## Canis lupus SEC61A1 – Protein transport protein Sec61 subunit alpha isoform 1

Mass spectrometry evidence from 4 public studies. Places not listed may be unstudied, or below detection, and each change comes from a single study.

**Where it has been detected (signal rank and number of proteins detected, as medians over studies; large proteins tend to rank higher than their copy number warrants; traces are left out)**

  endothelial colony-forming cells [rank 840 of 7200 (1 study)]
  mammary tumor [rank 540 of 2000 (1 study)]
  SI-6 cells (Canis lupus familiaris with Influenza A virus) [rank 930 of 1300 (1 study)]

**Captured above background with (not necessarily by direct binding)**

  claudin 10b pull-down vs GFP alone — anti-GFP pull-downs from MDCK-C7 cells expressing tagged human claudins or GFP — 3.4-fold (n=4)
  claudin 12 pull-down vs GFP alone — anti-GFP pull-downs from MDCK-C7 cells expressing tagged human claudins or GFP — 5-fold (n=4)
  claudin 15 pull-down vs GFP alone — anti-GFP pull-downs from MDCK-C7 cells expressing tagged human claudins or GFP — 3-fold (n=4)
  claudin 18.2 pull-down vs GFP alone — anti-GFP pull-downs from MDCK-C7 cells expressing tagged human claudins or GFP — 2.6-fold (n=4)
  claudin 5 pull-down vs GFP alone — anti-GFP pull-downs from MDCK-C7 cells expressing tagged human claudins or GFP — 3-fold (n=4)